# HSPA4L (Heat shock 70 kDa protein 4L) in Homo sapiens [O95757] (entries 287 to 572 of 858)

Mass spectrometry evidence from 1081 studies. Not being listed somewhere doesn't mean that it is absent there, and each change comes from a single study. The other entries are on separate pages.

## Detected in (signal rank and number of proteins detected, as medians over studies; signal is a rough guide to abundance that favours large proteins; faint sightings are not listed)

  SiHa cells (Homo sapiens with Human papillomavirus type 16): #1100 of 3900 (1 study)
  SW480 and SW620 cells: #1100 of 3700 (1 study)
  Huh7 cells: #1500 of 7200 (11 studies, middle half 1000 to 2200)
  Jurkat cells: #1400 of 5900 (16 studies, middle half 1100 to 1700)
  K029A cells: #1500 of 6600 (1 study)
  PLB-985 cells: #1400 of 5900 (1 study)
  H4 neuroglioma cells: #1100 of 3500 (1 study)
  prostate tumor orthograft (Homo sapiens with Mus musculus): #1000 of 3000 (1 study)
  neural progenitor cells: #1400 of 5700 (5 studies, 560 to 4700)
  DU145 cells: #1500 of 6200 (2 studies, 1100 to 1800)
  induced neurons: #1400 of 5900 (5 studies, 780 to 2400)
  honeycomb cyst airway: #1100 of 3500 (1 study)
  MOLM-13 cells: #1300 of 4800 (4 studies, 780 to 1600)
  colorectal cancer organoids: #1500 of 6200 (3 studies, 330 to 1700)
  iPSC-derived neurons: #1600 of 6600 (5 studies, 1400 to 1900)
  EGI-1 cells: #1500 of 5800 (1 study)
  HGEK-16 gingival keratinocytes (Homo sapiens with Aggregatibacter actinomycetemcomitans): #1100 of 3300 (1 study)
  A673 cells: #1500 of 5900 (2 studies, 110 to 2900)
  bone marrow mesenchymal stem cells: #1600 of 7100 (1 study)
  Ewing sarcoma cells: #1700 of 7300 (1 study)
  pancreatic β-like cell spheroids: #950 of 2400 (1 study)
  HEK293T cells (Homo sapiens with Severe acute respiratory syndrome coronavirus 2): #1400 of 5200 (1 study)
  HGEK-16 gingival keratinocytes (Homo sapiens with Aggregatibacter aphrophilus): #1100 of 3300 (1 study)
  SET-2 cells: #1500 of 5900 (1 study)
  MCF-7 cells: #1300 of 4600 (32 studies, middle half 940 to 1700)
  HT-1080 cells: #1600 of 6200 (4 studies, 1300 to 1800)
  RPTEC/TERT1 cells: #1100 of 3300 (2 studies, 1100 to 1200)
  Huh7 cells (Homo sapiens with SARS coronavirus): #1600 of 6500 (1 study)
  iPSC-derived midbrain dopaminergic neurons: #1600 of 6800 (2 studies, 1200 to 2000)
  hippocampal graft (Homo sapiens with Mus musculus): #1700 of 7600 (1 study)
  iPSC-derived dopaminergic neurons: #1900 of 8800 (1 study)
  AGS cells: #1400 of 5300 (3 studies, 1300 to 1500)
  Huh1 cells: #1500 of 5900 (2 studies, 680 to 2400)
  OV231 cells: #1700 of 7200 (1 study)
  glioblastoma cells: #1400 of 5000 (6 studies, 160 to 2100)
  Huh-7 Lunet cells: #1000 of 2700 (1 study)
  MelJuSo cells: #1700 of 6700 (1 study)
  Caki-1 cells: #1100 of 2800 (2 studies, 890 to 1300)
  astrocytes: #1300 of 4000 (3 studies, 880 to 2500)
  RD cells: #1800 of 7700 (2 studies, 1600 to 2000)
  OMM2.3 cells: #1200 of 3300 (1 study)
  NB4 cells: #1600 of 6000 (1 study)
  KM12 cells: #1500 of 5500 (2 studies, 860 to 2200)
  HCT-15 cells: #1600 of 5900 (2 studies, 1100 to 2000)
  SW620 cells: #1700 of 6500 (5 studies, 730 to 1900)
  heart left ventricle: #1700 of 6800 (2 studies, 1200 to 2200)
  urinary bladder: #820 of 1600 (1 study)
  HGEK-16 gingival keratinocytes (Homo sapiens with Aggregatibacter aphrophilus with Aggregatibacter actinomycetemcomitans): #1200 of 3300 (1 study)
  MOLT-4 cells: #1600 of 5600 (2 studies, 900 to 2200)
  blood outgrowth endothelial cells: #1900 of 8300 (1 study)
  KM12C cells: #1700 of 6800 (1 study)
  T47D cells: #1400 of 4300 (8 studies, middle half 980 to 1600)
  A549 cells (Homo sapiens with Human adenovirus C serotype 5): #1600 of 5600 (1 study)
  cancer-associated fibroblasts: #1700 of 6700 (2 studies, 1500 to 1900)
  H441 cells: #1800 of 7600 (3 studies, 1800 to 1900)
  BJ fibroblasts: #1100 of 2500 (1 study)
  HUVEC-CS cells: #1600 of 5900 (1 study)
  HepG2 cells: #1600 of 5800 (21 studies, middle half 1200 to 2100)
  LPS141 cells: #1700 of 6600 (1 study)
  HGEK-16 gingival keratinocytes: #1200 of 3100 (1 study)
  skin tumor: #1700 of 6500 (1 study)
  NCI-H1975 cells: #1600 of 5500 (2 studies, 1400 to 1800)
  SEM cells: #2000 of 8100 (1 study)
  SW1463 cells: #2000 of 8600 (1 study)
  telencephalic organoids: #1700 of 5900 (1 study)
  U937 cells: #1600 of 5400 (6 studies, 770 to 2200)
  ES-2 cells: #1500 of 4800 (1 study)
  HK-2 cells: #1500 of 4600 (2 studies, 530 to 2500)
  NCI-H2030 cells: #1700 of 5600 (2 studies)
  OVCAR-3 cells: #2100 of 8700 (2 studies, 1300 to 2800)
  BxPC-3 cells: #1300 of 3300 (3 studies, 770 to 1300)
  H1688 cells: #1000 of 2200 (1 study)
  cerebral organoids: #1600 of 5400 (9 studies, middle half 1100 to 1700)
  WaGa cells (Homo sapiens with Merkel cell polyomavirus): #1400 of 4200 (1 study)
  urothelial tumor cells: #1400 of 3700 (1 study)
  HEL cells: #1700 of 5500 (1 study)
  Hs 578T cells: #1700 of 5500 (1 study)
  skeletal muscle myotubes: #1300 of 3300 (1 study)
  decidua: #990 of 1900 (1 study)
  MIA PaCa-2 cells: #1600 of 5200 (10 studies, middle half 1200 to 2200)
  liver endothelial cells: #2100 of 8400 (1 study)
  jejunal enteroids: #1900 of 6700 (1 study)
  A549 cells (Homo sapiens with Severe acute respiratory syndrome coronavirus 2): #1500 of 4100 (4 studies, 1100 to 2500)
  Caco-2 cells (Homo sapiens with Severe acute respiratory syndrome coronavirus 2): #1600 of 5100 (4 studies, 550 to 2500)
  HFFF2 cells: #1900 of 6700 (1 study)
  Calu-3 cells (Homo sapiens with Severe acute respiratory syndrome coronavirus 2): #2000 of 7400 (4 studies, 700 to 2700)
  MKL-1 cells (Homo sapiens with Merkel cell polyomavirus): #1400 of 3900 (1 study)
  gingival crevicular fluid (Homo sapiens with microbial community): #1100 of 2500 (1 study)
  PC-3 cells: #1900 of 6400 (9 studies, middle half 980 to 2000)
  SIG-M5 cells: #1800 of 5800 (1 study)
  JSQ-3 cells: #1300 of 3300 (1 study)
  PC-3 and PC-3M cells: #1200 of 2600 (1 study)
  tumor pericytes: #1800 of 5600 (1 study)
  U-87 MG cells: #1700 of 5200 (4 studies, 580 to 3300)
  Huh7 xenograft tumor (Homo sapiens with Mus musculus): #1600 of 4400 (1 study)
  WM239A cells: #2000 of 7200 (1 study)
  BEAS-2B cells: #1700 of 5100 (2 studies)
  DLD-1 cells: #1600 of 4200 (8 studies, middle half 1500 to 1600)
  synovial fibroblasts: #1900 of 6000 (1 study)
  Merkel cell carcinoma xenograft tumor (Homo sapiens with Mus musculus): #2500 of 11000 (1 study)
  colon organoids: #1400 of 3300 (3 studies, 1100 to 1500)
  skin: #1400 of 3600 (8 studies, middle half 1200 to 1500)
  valve interstitial cells: #2100 of 7600 (1 study)
  IMR-32 cells: #1400 of 3200 (1 study)
  HaCaT cells: #2200 of 8400 (3 studies, 2100 to 2600)
  kidney: #1500 of 3900 (5 studies, 620 to 1800)
  aortic endothelial cells: #1900 of 6100 (2 studies, 1500 to 2300)
  MV4-11 cells: #2000 of 6300 (6 studies, 1700 to 2600)
  OMM2.5 cells: #1400 of 3400 (1 study)
  Caco-2 cells: #1800 of 5200 (5 studies, 690 to 2800)
  U251 cells: #1800 of 5400 (3 studies, 970 to 2400)
  fibroblasts: #1900 of 6000 (4 studies, 440 to 4000)
  BT-20 cells: #2200 of 8100 (1 study)
  mesenchymal stem cells: #2100 of 6900 (2 studies, 1900 to 2200)
  colorectal tumor: #2200 of 8000 (2 studies, 570 to 3900)
  SK-N-BE(2)-C cells: #1700 of 4700 (1 study)
  Calu-3 cells: #2200 of 7400 (2 studies, 2100 to 2300)
  Hs 766T cells: #1200 of 2400 (2 studies, 1200 to 1300)
  A431/CCKBR cells: #1500 of 3500 (1 study)
  low-density neutrophils: #1400 of 3200 (1 study)
  cultured cancer cells: #2300 of 8300 (1 study)
  triple-negative breast cancer cells: #1200 of 2300 (1 study)
  stratum corneum: #1500 of 3500 (1 study)
  brainstem organoids: #1400 of 3000 (1 study)
  double-positive cells: #2000 of 5800 (1 study)
  SUP-T1 cells: #1400 of 3100 (1 study)
  SW1710 cells: #1300 of 2500 (1 study)
  SeAx cells: #1500 of 3500 (1 study)
  lung: #2400 of 8800 (3 studies, 1800 to 3000)
  HUVEC: #2100 of 6500 (5 studies, 1800 to 2400)
  endometrium: #1600 of 4000 (1 study)
  liver spheroids: #2000 of 5900 (1 study)
  HepaRG cells: #1200 of 2200 (3 studies, 1100 to 1400)
  choroid plexus organoids: #2100 of 6300 (1 study)
  Caki-2 cells: #1500 of 3300 (1 study)
  nasal mucosa: #1700 of 4000 (1 study)
  MFM223 and MDA-MB-231 cells: #2200 of 6900 (1 study)
  N/TERT-1 keratinocytes: #2200 of 6900 (1 study)
  T24 cells: #1400 of 3000 (3 studies, 1200 to 1800)
  alveolar type 2 epithelial cells: #1300 of 2600 (1 study)
  urothelial tumoroids: #1600 of 3800 (1 study)
  SK-MEL-28 cells: #2800 of 11000 (1 study)
  PANC-1 and stellate cell co-culture: #1200 of 2200 (1 study)
  melanoma: #2300 of 7300 (3 studies, 1400 to 3300)
  OPM-2 cells: #2400 of 8100 (1 study)
  HEL92.1.7 cells: #2000 of 5800 (1 study)
  GAMG cells: #2200 of 7000 (2 studies, 1600 to 2900)
  H1944 cells: #1400 of 2700 (1 study)
  SCC61 cells: #1600 of 3300 (1 study)
  RPMI-8226 cells: #2100 of 6200 (2 studies, 1900 to 2400)
  THP-1 macrophages: #2000 of 5200 (4 studies, 1100 to 3700)
  sputum: #1300 of 2200 (2 studies, 1100 to 1400)
  pancreatic islets: #1900 of 4700 (3 studies, 1500 to 2500)
  soleus muscle: #2100 of 5800 (1 study)
  NUGC cells: #1300 of 2200 (1 study)
  THP-1 cells (Homo sapiens with Semliki Forest virus): #1900 of 4900 (1 study)
  adrenal gland: #2200 of 6300 (3 studies, 2100 to 2400)
  cortical neurons: #1300 of 2200 (1 study)
  skin fibroblasts: #2000 of 5000 (4 studies, 440 to 2700)
  neuroepithelial stem cells: #1600 of 3200 (1 study)
  anus: #1400 of 2600 (1 study)
  tumor: #2200 of 6200 (1 study)
  MDA-MB-468 cells: #2300 of 6700 (3 studies, 1800 to 2600)
  meningioma: #1300 of 2100 (1 study)
  metastatic pancreatic ductal adenocarcinoma tumor: #2300 of 7000 (1 study)
  lymph node: #1300 of 2000 (1 study)
  LGG275 astrocytoma cells: #2100 of 5300 (1 study)
  BT-474 cells: #2100 of 5600 (3 studies, 1800 to 3400)
  esophageal epithelium: #1400 of 2500 (1 study)
  limbal epithelial stem cells: #1800 of 4100 (1 study)
  HaCaT cells (Homo sapiens with Human alphaherpesvirus 1): #2200 of 5800 (1 study)
  paraganglioma: #1700 of 3500 (1 study)
  CHME3 cells: #1800 of 3800 (1 study)
  BLM cells: #2500 of 7700 (1 study)
  right atrium: #2100 of 5200 (2 studies, 1900 to 2200)
  hematopoietic stem cells: #1700 of 3500 (1 study)
  AC16 cells (Homo sapiens with Severe acute respiratory syndrome coronavirus 2): #1900 of 4400 (1 study)
  pancreatic duct-like organoids: #2100 of 5200 (2 studies, 1800 to 2400)
  UT-7 cells: #2200 of 5900 (1 study)
  DKFZ-BT40 cells: #2200 of 5600 (1 study)
  RD cells (Homo sapiens with Enterovirus A71): #1500 of 2600 (1 study)
  OVSAHO cells: #2100 of 5000 (1 study)
  MKN cells: #1400 of 2200 (1 study)
  3D bone model: #1700 of 3300 (1 study)
  A431 cells: #2600 of 7900 (3 studies, 2300 to 2900)
  iPSC-derived myoblasts: #2300 of 5700 (1 study)
  thoracic aorta: #2500 of 6800 (1 study)
  breast tumor: #1900 of 4100 (3 studies, 1700 to 2200)
  blood neutrophils: #1900 of 4100 (5 studies, 1700 to 2300)
  Panc 10.05 cells: #2200 of 5500 (1 study)
  uterine fluid: #1500 of 2400 (1 study)
  bronchoalveolar lavage fluid: #1700 of 3200 (2 studies, 610 to 2800)
  SU-DIPGXIII cells: #1500 of 2600 (1 study)
  left atrium: #2200 of 5300 (1 study)
  HFFF-TERT fibroblasts: #2500 of 6900 (2 studies, 2100 to 3000)
  A549-ACE2 cells (Homo sapiens with Severe acute respiratory syndrome-related coronavirus): #2300 of 5700 (1 study)
  neurons: #2300 of 5800 (1 study)
  RCC4 cells: #2400 of 6300 (1 study)
  SK-MEL-2 cells: #2500 of 6600 (1 study)
  OCI-AML3 cells: #2200 of 5100 (2 studies, 1700 to 2600)
  heart: #2000 of 4400 (2 studies, 1200 to 2900)
  endothelial colony forming cells: #2800 of 8300 (1 study)
  VCaP cells: #2500 of 6300 (2 studies, 1200 to 3800)
  NIH:OVCAR-3 cells: #2200 of 4900 (1 study)
  primary hepatocytes: #2300 of 5400 (2 studies, 2200 to 2400)
  brain organoids (Homo sapiens with Oropouche virus): #2300 of 5200 (1 study)
  KG-1 cells: #2400 of 6000 (1 study)
  left ventricle: #2200 of 5000 (3 studies, 2200 to 2400)
  ReN-derived astrocytes: #1500 of 2300 (1 study)
  prostate cancer organoids: #2700 of 7100 (1 study)
  PNT1A cells: #2300 of 5300 (1 study)
  A375 cells: #2500 of 6100 (11 studies, middle half 2100 to 3500)
  cardiac fibroblasts: #2000 of 3900 (1 study)
  KURAMOCHI cells: #2300 of 5100 (1 study)
  143B cells: #2100 of 4500 (1 study)
  HFFF-TERT fibroblasts (Homo sapiens with Vaccinia virus): #2700 of 6900 (2 studies, 2200 to 3100)
  AMO-1 cells: #2000 of 3900 (2 studies, 810 to 3200)
  urine: #1500 of 2300 (1 study)
  C3A cells: #1900 of 3400 (1 study)
  NCI-H1650 cells: #1900 of 3300 (1 study)
  trigeminal ganglion: #1500 of 2300 (1 study)
  ventricular zone: #1600 of 2600 (1 study)
  astrocytes (Homo sapiens with Severe acute respiratory syndrome coronavirus 2): #2400 of 5600 (1 study)
  granulosa cells: #2300 of 5200 (2 studies, 2300 to 2400)
  OECM-1 cells: #2700 of 6700 (1 study)
  bone marrow plasma cells: #2500 of 5900 (1 study)
  tumor interstitial fluid: #1600 of 2200 (1 study)
  RPE1 cells: #2000 of 3800 (4 studies, 1600 to 3100)
  LX-2 cells: #2800 of 7300 (2 studies, 2500 to 3100)
  pancreas: #2600 of 6200 (3 studies, 2400 to 4200)
  cardiac organoids: #2300 of 5000 (2 studies, 2100 to 2600)
  liver: #2400 of 5100 (11 studies, middle half 2000 to 2800)
  left ventricle myocardium: #1700 of 2700 (2 studies, 1500 to 2000)
  H1975 cells: #1800 of 3000 (1 study)
  WM-266-4 cells: #1600 of 2500 (1 study)
  neuroblastoma cells: #2100 of 3800 (1 study)
  tear fluid: #1900 of 3200 (2 studies)
  neutrophils: #1900 of 3100 (4 studies, 1000 to 2800)
  gingival fibroblasts (Homo sapiens with Human alphaherpesvirus 1): #2400 of 5200 (1 study)
  dermal fibroblasts: #2600 of 6100 (4 studies, 660 to 4100)
  giant cell tumor of bone cells: #2800 of 7000 (1 study)
  astrocytes (Homo sapiens with Human immunodeficiency virus 1 with Severe acute respiratory syndrome coronavirus 2): #2500 of 5600 (1 study)
  myocardium: #2600 of 6000 (1 study)
  neural stem cells: #3200 of 8400 (2 studies, 2100 to 4200)
  CD4+ T cells: #3000 of 7700 (2 studies, 2700 to 3300)
  iPSC-derived astrocytes: #2900 of 6900 (3 studies, 730 to 3300)
  frontal lobe: #1900 of 3000 (1 study)
  HPNE cells: #2400 of 4900 (1 study)
  SK-MEL-147 cells: #3100 of 8000 (1 study)
  BeWo b30 cells: #2000 of 3300 (1 study)
  NBL-S cells: #2200 of 3900 (1 study)
  embryonic stem cells: #3300 of 9000 (3 studies, 3300 to 4400)
  QH cells: #2100 of 3500 (1 study)
  prostate: #2400 of 4700 (2 studies, 170 to 4700)
  PEO1 cells: #2800 of 6300 (1 study)
  oral squamous cell carcinoma: #2400 of 4600 (1 study)
  colon: #2500 of 4800 (3 studies, 1000 to 3600)
  PL-21 cells: #2700 of 5700 (1 study)
  D283 Med cells: #3600 of 9600 (1 study)
  bone marrow stromal stem cells: #2200 of 3700 (1 study)
  interventricular septum: #2700 of 5400 (1 study)
  H226 cells: #2100 of 3100 (1 study)
  HMC3 cells: #3300 of 8200 (1 study)
  SK-MEL-239 cells: #2600 of 4700 (1 study)
  LS1034 cells: #3400 of 7900 (1 study)
  aortic smooth muscle cells: #2700 of 5300 (1 study)
  lung tumor: #3100 of 6600 (3 studies, 2900 to 4800)
  cartilage chondrocytes: #2100 of 3100 (1 study)
  intestinal organoid monolayers (Homo sapiens with microbial community): #3100 of 6300 (1 study)
  HCC1937 cells: #2500 of 4100 (1 study)
  bile duct: #2600 of 4600 (1 study)
  breast: #3100 of 6600 (2 studies, 1900 to 4400)
  ovarian carcinoma: #2600 of 4400 (1 study)
  fibroblasts (Homo sapiens with Murine respirovirus): #3300 of 7300 (1 study)
  bone marrow mesenchymal stromal cells: #3000 of 5800 (1 study)
  SKOV3-IP1 cells: #3100 of 6300 (1 study)
  H4 cells: #2800 of 5100 (1 study)
  coronary artery endothelial cells: #2700 of 4800 (1 study)
  myoblasts: #2300 of 3400 (1 study)
  EOL-1 cells: #3100 of 5900 (1 study)
  mesangial cells: #3300 of 6800 (1 study)
  iPSC-derived cardiomyocytes: #3800 of 8800 (2 studies)
  OE33 cells: #2700 of 4600 (2 studies, 2400 to 3000)
  SK-OV-3 cells: #2800 of 4800 (3 studies, 2500 to 3300)
  MDA-MB-415 cells: #2600 of 4000 (1 study)
  meibomian gland carcinoma cells: #2500 of 3800 (1 study)